**Olaparib plus abiraterone versus untreated in human metastatic prostate cancer organoids**

Organoids grown from a patient's metastatic prostate cancer were exposed for 24 hours to olaparib, a PARP inhibitor, together with abiraterone, which blocks androgen synthesis through CYP17A1 and so reduces androgen receptor signalling. They are compared with untreated organoids of the same line. The combination is being studied on the idea that reduced androgen signalling lowers homologous recombination repair, making tumour cells more vulnerable to PARP inhibition.

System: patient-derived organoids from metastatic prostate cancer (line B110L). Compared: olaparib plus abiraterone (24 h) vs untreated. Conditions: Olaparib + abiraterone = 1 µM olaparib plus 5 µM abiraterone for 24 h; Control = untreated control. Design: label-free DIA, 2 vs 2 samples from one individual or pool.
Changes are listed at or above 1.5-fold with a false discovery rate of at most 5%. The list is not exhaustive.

Of 6678 proteins tested, 54 were higher and 76 lower in “Olaparib + abiraterone” than in “Control”.

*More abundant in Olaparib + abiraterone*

| gene | accession | protein | factor | same direction in | q |
| --- | --- | --- | --- | --- | --- |
| MEST | Q5EB52 | Mesoderm-specific transcript homolog protein | 3-fold | 2/2 | 0.02 |
| RAB17 | Q9H0T7 | Ras-related protein Rab-17 | 2.9-fold | 2/2 | 0.03 |
| RCN3 | Q96D15 | Reticulocalbin-3 | 2.8-fold | 2/2 | 0.008 |
| SKP1 | P63208 | S-phase kinase-associated protein 1 | 2.5-fold | 2/2 | 0.004 |
| RCN2 | Q14257 | Reticulocalbin-2 | 2.5-fold | 2/2 | 0.002 |
| PIGR | P01833 | Polymeric immunoglobulin receptor | 2.4-fold | 2/2 | 0.01 |
| FAM177A1 | Q8N128 | Protein FAM177A1 | 2.3-fold | 2/2 | 0.01 |
| RPE | Q96AT9 | Ribulose-phosphate 3-epimerase | 2.2-fold | 2/2 | 0.006 |
| TRPM7 | Q96QT4 | Transient receptor potential cation channel subfamily M member 7 | 2.2-fold | 2/2 | 0.04 |
| SERPINB6 | P35237 | Serpin B6 | 2.2-fold | 2/2 | 0.004 |
| STING1 | Q86WV6 | Stimulator of interferon genes protein | 2.1-fold | 2/2 | 0.009 |
| IFT52 | Q9Y366 | Intraflagellar transport protein 52 homolog | 2.1-fold | 2/2 | 0.04 |
| CD99 | P14209 | CD99 antigen | 2.1-fold | 2/2 | 0.04 |
| ATP5IF1 | Q9UII2 | ATPase inhibitor, mitochondrial | 2.1-fold | 2/2 | 0.006 |
| MYL6 | P60660 | Myosin light polypeptide 6 | 2-fold | 2/2 | 0.004 |
| UCHL3 | P15374 | Ubiquitin carboxyl-terminal hydrolase isozyme L3 | 2-fold | 2/2 | 0.004 |
| PTGS2 | P35354 | Prostaglandin G/H synthase 2 | 2-fold | 2/2 | 0.02 |
| GLRX5 | Q86SX6 | Glutaredoxin-related protein 5, mitochondrial | 2-fold | 2/2 | 0.006 |
| CLNS1A | P54105 | Methylosome subunit pICln | 2-fold | 2/2 | 0.01 |
| TXNDC12 | O95881 | Thioredoxin domain-containing protein 12 | 1.9-fold | 2/2 | 0.006 |
| UQCRH | P07919 | Cytochrome b-c1 complex subunit 6, mitochondrial | 1.9-fold | 2/2 | 0.04 |
| SOD1 | P00441 | Superoxide dismutase [Cu-Zn] | 1.9-fold | 2/2 | 0.002 |
| SIDT2 | Q8NBJ9 | SID1 transmembrane family member 2 | 1.8-fold | 2/2 | 0.03 |
| HINT1 | P49773 | Adenosine 5'-monophosphoramidase HINT1 | 1.8-fold | 2/2 | 0.002 |
| DBI | P07108 | Acyl-CoA-binding protein | 1.8-fold | 2/2 | 0.002 |
| HINT2 | Q9BX68 | Adenosine 5'-monophosphoramidase HINT2 | 1.8-fold | 2/2 | 0.005 |
| NENF | Q9UMX5 | Neudesin | 1.8-fold | 2/2 | 0.05 |
| SORBS3 | O60504 | Vinexin | 1.8-fold | 2/2 | 0.05 |
| ERH | P84090 | Enhancer of rudimentary homolog | 1.7-fold | 2/2 | 0.007 |
| RPLP2 | P05387 | Large ribosomal subunit protein P2 | 1.7-fold | 2/2 | 0.01 |
| BANF1 | O75531 | Barrier-to-autointegration factor | 1.7-fold | 2/2 | 0.02 |
| NEDD8 | Q15843 | Ubiquitin-like protein NEDD8 | 1.7-fold | 2/2 | 0.008 |
| EEF1B2 | P24534 | Elongation factor 1-beta | 1.7-fold | 2/2 | 0.004 |
| UBN2 | Q6ZU65 | Ubinuclein-2 | 1.7-fold | 2/2 | 0.003 |
| NUDT4B/NUDT4 | A0A024RBG1 | Diphosphoinositol polyphosphate phosphohydrolase NUDT4B | 1.7-fold | 2/2 | 0.009 |
| CNPY2 | Q9Y2B0 | Protein canopy homolog 2 | 1.7-fold | 2/2 | 0.007 |
| C1QBP | Q07021 | Complement component 1 Q subcomponent-binding protein, mitochondrial | 1.7-fold | 2/2 | 0.004 |
| CTSB | P07858 | Cathepsin B | 1.7-fold | 2/2 | 0.02 |
| IFI44 | Q8TCB0 | Interferon-induced protein 44 | 1.6-fold | 2/2 | 0.04 |
| TESC | Q96BS2 | Calcineurin B homologous protein 3 | 1.6-fold | 2/2 | 0.01 |
| NAT14 | Q8WUY8 | Probable N-acetyltransferase 14 | 1.6-fold | 2/2 | 0.03 |
| SEZ6L2 | Q6UXD5 | Seizure 6-like protein 2 | 1.6-fold | 2/2 | 0.03 |
| CHCHD1 | Q96BP2 | Small ribosomal subunit protein mS37 | 1.6-fold | 2/2 | 0.04 |
| EPN2 | O95208 | Epsin-2 | 1.6-fold | 2/2 | 0.04 |
| PFDN5 | Q99471 | Prefoldin subunit 5 | 1.6-fold | 2/2 | 0.02 |
| ELP4 | Q96EB1 | Elongator complex protein 4 | 1.6-fold | 2/2 | 0.03 |
| CYB5B | O43169 | Cytochrome b5 type B | 1.5-fold | 2/2 | 0.02 |
| USP25 | Q9UHP3 | Ubiquitin carboxyl-terminal hydrolase 25 | 1.5-fold | 2/2 | 0.03 |
| MTPN | P58546 | Myotrophin | 1.5-fold | 2/2 | 0.03 |
| PEA15 | Q15121 | Astrocytic phosphoprotein PEA-15 | 1.5-fold | 2/2 | 0.007 |
| TNKS1BP1 | Q9C0C2 | 182 kDa tankyrase-1-binding protein | 1.5-fold | 2/2 | 0.007 |
| RBMX/RBMXL1 | P38159 | RNA-binding motif protein, X chromosome | 1.5-fold | 2/2 | 0.01 |
| COX6B1 | P14854 | Cytochrome c oxidase subunit 6B1 | 1.5-fold | 2/2 | 0.009 |
| PPP1R1B | Q9UD71 | Protein phosphatase 1 regulatory subunit 1B | 1.5-fold | 2/2 | 0.006 |

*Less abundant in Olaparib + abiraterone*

| gene name | protein id | protein name | factor | same direction in | q |
| --- | --- | --- | --- | --- | --- |
| COX5B | P10606 | Cytochrome c oxidase subunit 5B, mitochondrial | 5.7-fold | 2/2 | 8e-05 |
| FABP5 | Q01469 | Fatty acid-binding protein 5 | 4.5-fold | 2/2 | 9e-05 |
| RLIG1 | Q8N999 | RNA ligase 1 | 2.8-fold | 2/2 | 0.02 |
| GRK6 | P43250 | G protein-coupled receptor kinase 6 | 2.6-fold | 2/2 | 0.02 |
| HSP90AB4P | Q58FF6 | Putative heat shock protein HSP 90-beta 4 | 2.5-fold | 2/2 | 0.002 |
| UBE2E1/UBE2E2 | P51965 | Ubiquitin-conjugating enzyme E2 E1 | 2.5-fold | 2/2 | 0.002 |
| PRSS23 | O95084 | Serine protease 23 | 2.4-fold | 2/2 | 0.02 |
| RPS26 | P62854 | Small ribosomal subunit protein eS26 | 2.3-fold | 2/2 | 0.002 |
| SDHC | Q99643 | Succinate dehydrogenase cytochrome b560 subunit, mitochondrial | 2.2-fold | 2/2 | 0.002 |
| TMEM147 | Q9BVK8 | BOS complex subunit TMEM147 | 2.2-fold | 2/2 | 0.01 |
| OGDHL | Q9ULD0 | 2-oxoglutarate dehydrogenase-like, mitochondrial | 2.2-fold | 2/2 | 0.002 |
| CLDN7 | O95471 | Claudin-7 | 2.1-fold | 2/2 | 0.009 |
| C2orf72 | A6NCS6 | Uncharacterized protein C2orf72 | 2.1-fold | 2/2 | 0.03 |
| RNF141 | Q8WVD5 | RING finger protein 141 | 2.1-fold | 2/2 | 0.03 |
| TMEM201 | Q5SNT2 | Transmembrane protein 201 | 2.1-fold | 2/2 | 0.03 |
| PEPD | P12955 | Xaa-Pro dipeptidase | 2.1-fold | 2/2 | 0.009 |
| ARL6IP1 | Q15041 | ADP-ribosylation factor-like protein 6-interacting protein 1 | 2-fold | 2/2 | 0.002 |
| FZD1 | Q9UP38 | Frizzled-1 | 1.9-fold | 2/2 | 0.03 |
| CTCF | P49711 | Transcriptional repressor CTCF | 1.9-fold | 2/2 | 0.004 |
| SLC45A3 | Q96JT2 | Solute carrier family 45 member 3 | 1.9-fold | 2/2 | 0.02 |
| KLK2 | P20151 | Kallikrein-2 | 1.9-fold | 2/2 | 0.004 |
| CCNY | Q8ND76 | Cyclin-Y | 1.9-fold | 2/2 | 0.04 |
| CAMSAP1 | Q5T5Y3 | Calmodulin-regulated spectrin-associated protein 1 | 1.8-fold | 2/2 | 0.03 |
| TSPAN14 | Q8NG11 | Tetraspanin-14 | 1.8-fold | 2/2 | 0.02 |
| IFITM3 | Q01628 | Interferon-induced transmembrane protein 3 | 1.8-fold | 2/2 | 0.03 |
| RPL37A | P61513 | Large ribosomal subunit protein eL43 | 1.8-fold | 2/2 | 0.002 |
| COL4A2 | P08572 | Collagen alpha-2(IV) chain | 1.8-fold | 2/2 | 0.02 |
| PRKD3/PRKD1 | O94806 | Serine/threonine-protein kinase D3 | 1.8-fold | 2/2 | 0.04 |
| TIMM22 | Q9Y584 | Mitochondrial import inner membrane translocase subunit Tim22 | 1.8-fold | 2/2 | 0.03 |
| TMEM256 | Q8N2U0 | Transmembrane protein 256 | 1.8-fold | 2/2 | 0.004 |
| APOBEC3B | Q9UH17 | DNA dC->dU-editing enzyme APOBEC-3B | 1.8-fold | 2/2 | 0.006 |
| DDT | P30046 | D-dopachrome decarboxylase | 1.8-fold | 2/2 | 0.004 |
| CTDSPL2 | Q05D32 | CTD small phosphatase-like protein 2 | 1.7-fold | 2/2 | 0.03 |
| PPP2R5B | Q15173 | Serine/threonine-protein phosphatase 2A 56 kDa regulatory subunit beta isoform | 1.7-fold | 2/2 | 0.04 |
| MAOB | P27338 | Amine oxidase [flavin-containing] B | 1.7-fold | 2/2 | 0.003 |
| SLC38A1 | Q9H2H9 | Sodium-coupled neutral amino acid symporter 1 | 1.7-fold | 2/2 | 0.05 |
| TINAGL1 | Q9GZM7 | Tubulointerstitial nephritis antigen-like | 1.7-fold | 2/2 | 0.03 |
| PDCD2L | Q9BRP1 | Programmed cell death protein 2-like | 1.7-fold | 2/2 | 0.03 |
| AIG1 | Q9NVV5 | Androgen-induced gene 1 protein | 1.7-fold | 2/2 | 0.01 |
| MTRF1L | Q9UGC7 | Peptide chain release factor 1-like, mitochondrial | 1.7-fold | 2/2 | 0.04 |
| AMH | P03971 | Muellerian-inhibiting factor | 1.7-fold | 2/2 | 0.04 |
| CD320 | Q9NPF0 | CD320 antigen | 1.7-fold | 2/2 | 0.009 |
| LOX | P28300 | Protein-lysine 6-oxidase | 1.7-fold | 2/2 | 0.02 |
| ZYX | Q15942 | Zyxin | 1.6-fold | 2/2 | 0.005 |
| RAB3B | P20337 | Ras-related protein Rab-3B | 1.6-fold | 2/2 | 0.05 |
| DAZAP1 | Q96EP5 | DAZ-associated protein 1 | 1.6-fold | 2/2 | 0.004 |
| GJB1 | P08034 | Gap junction beta-1 protein | 1.6-fold | 2/2 | 0.02 |
| YY2/YY1 | O15391 | Transcription factor YY2 | 1.6-fold | 2/2 | 0.02 |
| CDC123 | O75794 | Translation initiation factor eIF2 assembly protein | 1.6-fold | 2/2 | 0.02 |
| NUBP1 | P53384 | Cytosolic Fe-S cluster assembly factor NUBP1 | 1.6-fold | 2/2 | 0.01 |
| PDSS1 | Q5T2R2 | All trans-polyprenyl-diphosphate synthase PDSS1 | 1.6-fold | 2/2 | 0.03 |
| COL4A1 | P02462 | Collagen alpha-1(IV) chain | 1.6-fold | 2/2 | 0.01 |
| DHFR | P00374 | Dihydrofolate reductase | 1.6-fold | 2/2 | 0.03 |
| ASAP2 | O43150 | Arf-GAP with SH3 domain, ANK repeat and PH domain-containing protein 2 | 1.6-fold | 2/2 | 0.03 |
| SAAL1 | Q96ER3 | Protein SAAL1 | 1.6-fold | 2/2 | 0.03 |
| FBXW2 | Q9UKT8 | F-box/WD repeat-containing protein 2 | 1.6-fold | 2/2 | 0.05 |
| MGAT4A | Q9UM21 | Alpha-1,3-mannosyl-glycoprotein 4-beta-N-acetylglucosaminyltransferase A | 1.6-fold | 2/2 | 0.03 |
| ZNF428 | Q96B54 | Zinc finger protein 428 | 1.6-fold | 2/2 | 0.04 |
| ALG8 | Q9BVK2 | Dolichyl pyrophosphate Glc1Man9GlcNAc2 alpha-1,3-glucosyltransferase | 1.6-fold | 2/2 | 0.008 |
| CSRP1 | P21291 | Cysteine and glycine-rich protein 1 | 1.6-fold | 2/2 | 0.01 |
| CLDN4 | O14493 | Claudin-4 | 1.6-fold | 2/2 | 0.009 |
| TMT1A | Q9H8H3 | Thiol S-methyltransferase TMT1A | 1.6-fold | 2/2 | 0.005 |
| GNL3L | Q9NVN8 | Guanine nucleotide-binding protein-like 3-like protein | 1.5-fold | 2/2 | 0.04 |
| TLK1 | Q9UKI8 | Serine/threonine-protein kinase tousled-like 1 | 1.5-fold | 2/2 | 0.04 |
| BASP1 | P80723 | Brain acid soluble protein 1 | 1.5-fold | 2/2 | 0.01 |
| PPP3R1 | P63098 | Calcineurin subunit B type 1 | 1.5-fold | 2/2 | 0.03 |
| PPP2R5C/PPP2R5D | Q13362 | Serine/threonine-protein phosphatase 2A 56 kDa regulatory subunit gamma isoform | 1.5-fold | 2/2 | 0.02 |
| PLA2G2A | P14555 | Phospholipase A2, membrane associated | 1.5-fold | 2/2 | 0.005 |
| LIMS1 | P48059 | LIM and senescent cell antigen-like-containing domain protein 1 | 1.5-fold | 2/2 | 0.008 |
| MRPL2 | Q5T653 | Large ribosomal subunit protein uL2m | 1.5-fold | 2/2 | 0.03 |
| KLK3 | P07288 | Prostate-specific antigen | 1.5-fold | 2/2 | 0.01 |
| CNOT4 | O95628 | CCR4-NOT transcription complex subunit 4 | 1.5-fold | 2/2 | 0.04 |
| CDCP1 | Q9H5V8 | CUB domain-containing protein 1 | 1.5-fold | 2/2 | 0.02 |
| TLCD3A | Q8TBR7 | TLC domain-containing protein 3A | 1.5-fold | 2/2 | 0.03 |
| UHRF1 | Q96T88 | E3 ubiquitin-protein ligase UHRF1 | 1.5-fold | 2/2 | 0.01 |
| RSPO1 | Q2MKA7 | R-spondin-1 | 1.5-fold | 2/2 | 0.01 |

Kallikrein-2 (KLK2) and SLC45A3, both classic androgen-regulated prostate genes, are lower with treatment, as expected when androgen signalling is reduced. Several small mitochondrial respiratory chain subunits move in opposite directions, with COX5B and SDHC lower and UQCRH and COX6B1 higher. The organoids come from a single patient, so the response may not generalise.